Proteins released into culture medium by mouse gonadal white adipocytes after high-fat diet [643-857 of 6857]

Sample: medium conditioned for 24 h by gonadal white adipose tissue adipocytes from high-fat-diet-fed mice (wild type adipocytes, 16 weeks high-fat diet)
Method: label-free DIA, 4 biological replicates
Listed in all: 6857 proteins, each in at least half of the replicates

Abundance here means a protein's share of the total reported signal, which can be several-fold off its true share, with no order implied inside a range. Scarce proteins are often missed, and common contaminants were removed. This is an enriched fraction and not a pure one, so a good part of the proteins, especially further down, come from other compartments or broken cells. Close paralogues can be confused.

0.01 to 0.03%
Gene name,Known location
Abhd12,endoplasmic reticulum and mitochondrion
Abhd14b,cytoplasm and nucleus
Acat1,mitochondrion
Acbd3,Golgi and mitochondrion
Acly,cytoplasm and cytosol
Aco1,cytoplasm and cytosol
Agbl3,cytoplasm and cytosol
Ahsa1,cytoplasm and cytosol
Aimp1,nucleus and cytoplasm
Alcam,cell membrane and cell projection
Aldh6a1,mitochondrion
Aldh9a1,cytoplasm and cytosol
Anp32b,nucleus
Anpep,cell membrane
Ap2a1,cell membrane and membrane
Ap2a2,cell membrane and membrane
App,cell membrane and membrane
Aprt,cytoplasm
Arf2,Golgi
Arhgap25,
Arl6ip1,endomembrane system and endoplasmic reticulum
Armcx5,
Atl3,endoplasmic reticulum
Atp2a2,endoplasmic reticulum and sarcoplasmic reticulum membrane
Atp5mk,mitochondrion
Atp5pb,mitochondrion
Atp6v0a1,cytoplasmic vesicle and clathrin-coated vesicle membrane
Atp6v0d1,membrane and lysosome
Atp6v1c1,cytoplasmic vesicle and secretory vesicle
AW551984,
Basp1,cell membrane and cell projection
Bax,mitochondrion and cytoplasm
Bcl2l13,mitochondrion
Bgn,secreted and extracellular space
Bpgm,
Bpnt1,
C1qbp,mitochondrion and nucleus
Ccl9,secreted
Cct3,cytoplasm
Cct7,cytoplasm
Cct8,cytoplasm and cytoskeleton
Cd14,cell membrane and secreted
Cd81,cell membrane and basolateral cell membrane
Cfl2,nucleus and cytoplasm
Chchd2,nucleus and mitochondrion
Chpt1,Golgi
Cltb,cytoplasmic vesicle membrane and membrane
Cmbl,cytoplasm and cytosol
Comt,cytoplasm and cell membrane
Cops4,cytoplasm and nucleus
Copz1,cytoplasm and Golgi
Cox5b,mitochondrion
Cox7c,mitochondrion
Cpq,endoplasmic reticulum and Golgi
Cygb,cytoplasm and nucleus
Dab2,cytoplasmic vesicle and clathrin-coated vesicle membrane
Ddb1,cytoplasm and nucleus
Ddost,endoplasmic reticulum
Ddx3x,cell membrane and nucleus
Ddx5,nucleus and nucleolus
Dek,nucleus
Dhrs1,endoplasmic reticulum
Dhx33,nucleus and nucleolus
Dpp3,cytoplasm and cytosol
Dstn,
Ehd4,early endosome membrane and recycling endosome membrane
Eif2s2,cytoplasm and cytosol
Eif2s3x,cytoplasm and cytosol
Eif4g1,cytoplasm and nucleus
Erp29,endoplasmic reticulum and melanosome
Esam,cell junction and adherens junction
Fermt3,cell projection and podosome
Fitm2,endoplasmic reticulum
Fkbp3,nucleus
Flot2,cell membrane and membrane
Gbe1,
Ginm1,membrane
Glb1,lysosome
Glod4,mitochondrion
Glrx,cytoplasm
Gltp,cytoplasm
Gmfb,
Gnaq,cell membrane and Golgi
Gng12,cell membrane
Gng2,cell membrane
Gng5,cell membrane
Got1,cytoplasm
Gstt2,cytoplasm and cytosol
H1-0,nucleus and chromosome
H2-K1,membrane
H6pd,endoplasmic reticulum
Hcls1,mitochondrion
Hexb,lysosome and cytoplasmic vesicle
Hk3,
Hmgb1,nucleus and cytoplasm
Hnrnpc,nucleus
Hnrnpu,nucleus and chromosome
Hspa1a,cytoplasm and nucleus
Ifit2,cytoplasm and endoplasmic reticulum
Igfbp7,secreted
Immt,mitochondrion
Impa1,cytoplasm
Isoc2a,cytoplasm and nucleus
Isyna1,cytoplasm
Itgb1,cell membrane and cell projection
Lamtor3,late endosome membrane
Lamtor5,lysosome and cytoplasm
Lpl,cell membrane and secreted
Ltc4s,nucleus and endoplasmic reticulum
Lxn,cytoplasm
Ly6c1,cell membrane
M6pr,lysosome
Manf,secreted and endoplasmic reticulum
Map3k19,
Map4,cytoplasm and cytoskeleton
Mapk3,cytoplasm and nucleus
Mapre1,cytoplasm and cytoskeleton
Mien1,cytoplasm and cytosol
Mlec,endoplasmic reticulum
Mob1a,
Mrc1,endosome membrane and cell membrane
Mtarc2,mitochondrion and peroxisome
Mtpn,cytoplasm and nucleus
Mvp,cytoplasm and nucleus
Myof,cell membrane and nucleus
Nampt,nucleus and cytoplasm
Ndufa4,mitochondrion
Nexn,cytoplasm and cytoskeleton
Niban2,cytoplasm and cytosol
Npl,cytoplasm
Nptn,cell membrane and postsynaptic density
Nsf,cytoplasm
Nsfl1c,nucleus and Golgi
Nudc,cytoplasm and cytoskeleton
Nudt7,peroxisome
Nup155,nucleus and nuclear pore complex
Nutf2,cytoplasm and cytosol
Oat,mitochondrion
Ola1,cytoplasm and nucleus
Ostf1,cytoplasm
Otub1,cytoplasm
Otud4,cytoplasm and nucleus
Oxsr1,cytoplasm
Pafah1b1,cytoplasm and cytoskeleton
Paics,
Parva,cell junction and focal adhesion
Pccb,mitochondrion
Pdha1,mitochondrion
Pgp,
Pgrmc1,microsome membrane and endoplasmic reticulum
Plpbp,
Ppid,cytoplasm and nucleus
Prep,cytoplasm
Psmb5,cytoplasm and nucleus
Psmd2,
Psmd7,
Ptges3,cytoplasm
Ptgr2,cytoplasm
Pura,nucleus
Purb,nucleus
Rab11b,recycling endosome membrane and cytoplasmic vesicle
Rack1,cell membrane and cytoplasm
Rbbp9,
Rbmx,nucleus
Renbp,
Rexo2,mitochondrion and cytoplasm
Rpl10,cytoplasm
Rpl15,cytoplasm
Rpl23a,cytoplasm and nucleus
Rpl7,cytoplasm
Rpn1,endoplasmic reticulum
Rpn2,endoplasmic reticulum
Rps13,cytoplasm and nucleus
Rps15a,cytoplasm and nucleus
Rps18,cytoplasm
Rps2,cytoplasm and nucleus
Rps20,cytoplasm
Rps27,cytoplasm and nucleus
Rps4x,cytoplasm and nucleus
Sec22b,endoplasmic reticulum and Golgi
Septin2,cytoplasm and cytoskeleton
Serpina3k,secreted
Serpine1,secreted
Sgcb,cell membrane and sarcolemma
Sgce,cell membrane and sarcolemma
Slc16a1,cell membrane and basolateral cell membrane
Slc25a1,mitochondrion
Slc25a4,mitochondrion and membrane
Slc3a2,apical cell membrane and cell membrane
Snx5,endosome and early endosome
Ssb,nucleus
Stip1,cytoplasm and nucleus
Stx8,membrane
Tbx20,nucleus
Thbs1,secreted and cell surface
Timm13,mitochondrion
Tinagl1,secreted
Tmed10,endoplasmic reticulum and Golgi
Tmem120a,cell membrane and nucleus
Tmem205,membrane
Tmt1a,
Top1,nucleus and nucleolus
Tpd52l2,
Tsn,cytoplasm and nucleus
Tubb2a,cytoplasm and cytoskeleton
Tufm,mitochondrion
Txnl1,cytoplasm and nucleus
U2af2,nucleus
Uap1l1,
Ube2i,nucleus and cytoplasm
Ubqln1,nucleus and cytoplasm
Ufd1,nucleus and cytoplasm
Usp5,cytoplasm and stress granule
Vdac3,mitochondrion and membrane
Vps13c,mitochondrion and lipid droplet